TBC1D5, TBC1 domain family member 5 in Gallus gallus

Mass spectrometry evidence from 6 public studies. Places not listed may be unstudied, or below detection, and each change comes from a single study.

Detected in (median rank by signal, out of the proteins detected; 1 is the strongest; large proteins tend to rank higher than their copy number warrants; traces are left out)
- bursa of Fabricius (Gallus gallus with Reticuloendotheliosis virus) [rank 1200 of 5600 (1 study)]
- brain [rank 1400 of 6300 (1 study)]
- DT40 cells [rank 2400 of 6100 (1 study)]
- chondrogenic micromass culture [rank 3500 of 5900 (1 study)]
- liver [rank 3400 of 5300 (1 study)]

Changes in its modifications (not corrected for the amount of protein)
- S590 phosphorylation (E1BRI4): cold storage at 16 °C for 1 day vs fresh — chicken embryos (blastoderm) — 1.4x lower (n=3)
- S590 phosphorylation (E1BRI4): diapause (cold storage at 16 °C for about a week) vs fresh — chicken embryos (blastoderm) — 1.5x lower (n=3)
- S590 phosphorylation (E1BRI4): 4 h incubation at 37.8 °C vs diapause — chicken embryos (blastoderm) — 1.9x higher (n=3)